== Rattus norvegicus Enpp5, Ectonucleotide pyrophosphatase/phosphodiesterase family member 5 [P84039] ==

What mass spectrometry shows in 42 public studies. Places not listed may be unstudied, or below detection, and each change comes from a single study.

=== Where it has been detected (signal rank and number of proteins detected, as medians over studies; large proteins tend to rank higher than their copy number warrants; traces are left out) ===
- cultured neuronal cells; rank 470 of 6300 (1 study)
- INS-1 832/13 cells; rank 770 of 3200 (1 study)
- INS-1 cells; rank 1000 of 5000 (1 study)
- urine; rank 650 of 1900 (1 study)
- INS-1E cells; rank 1300 of 6300 (2 studies, 930 to 1700)
- cortical neurons; rank 1200 of 4700 (1 study)
- PC12 cells; rank 1200 of 3900 (1 study)
- oligodendrocyte precursor cells; rank 1200 of 3400 (1 study)
- NR8383 cells; rank 1600 of 6000 (1 study)
- prostate; rank 1500 of 3900 (1 study)
- atrial cardiomyocytes; rank 1800 of 4400 (1 study)
- frontal cortex; rank 2100 of 5800 (2 studies, 1400 to 2800)
- Sertoli cells; rank 1900 of 4400 (1 study)
- spinal cord; rank 2200 of 5500 (4 studies, 1400 to 3000)
- lateral septum; rank 1900 of 3800 (1 study)
- nucleus accumbens; rank 2500 of 5900 (2 studies, 2100 to 2900)
- brain; rank 1900 of 3400 (4 studies, 1300 to 2400)
- neurointermediate lobe of pituitary; rank 2800 of 7400 (2 studies, 1600 to 4000)
- hippocampus; rank 2400 of 4800 (5 studies, 2200 to 3600)
- cardiomyocytes; rank 2400 of 4700 (2 studies, 2200 to 2500)
- kidney; rank 2500 of 5100 (5 studies, 1500 to 3300)
- medial amygdala; rank 2400 of 4500 (1 study)
- kidney tubules; rank 2900 of 5900 (1 study)
- submandibular gland; rank 2500 of 4700 (1 study)
- glomerulus; rank 4100 of 6200 (1 study)

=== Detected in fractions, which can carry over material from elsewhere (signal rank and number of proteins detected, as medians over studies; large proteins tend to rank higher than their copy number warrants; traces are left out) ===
- brain, synaptic vesicles; rank 590 of 3200 (1 study)
- INS-1E cells, membranes; rank 1000 of 9300 (1 study)
- INS-1E cells, nucleus; rank 2300 of 9300 (1 study)

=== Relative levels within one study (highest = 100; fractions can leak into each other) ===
- fractions of INS-1E cells: whole 100, membranes 87, nucleus 36, cytoplasm 10

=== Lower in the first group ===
- bile acid diet (1% w/w, 10 days) vs control diet, in colonic epithelial cells isolated from male Wistar Munich rats: 1.5x (n=5)

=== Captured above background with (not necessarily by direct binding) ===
- UV crosslinking vs no UV, after pacSph labelling, in streptavidin pull-downs of pacSph-labelled sphingolipid-protein complexes from Sgpl1-knockout rat Ins1E cells: 3.1x (n=4, technical repeats)

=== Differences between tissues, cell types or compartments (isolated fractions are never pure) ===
- synaptic vesicle fraction vs synaptosome fraction, in Rattus norvegicus brain: 5.2x higher (n=3)
- cytoplasm vs total lysate, in Rattus norvegicus INS-1E cells: 13x lower (n=3)
- nucleus vs total lysate, in Rattus norvegicus INS-1E cells: 2.9x lower (n=3)
- kidney vs lung, in Rattus norvegicus: 3.3x higher (n=8, technical repeats)
- tubules vs glomeruli, after ex vivo perifusion, in Rattus norvegicus: 3.4x higher (n=3)
- liver vs brain, in Rattus norvegicus: 7.1x lower (n=8, technical repeats)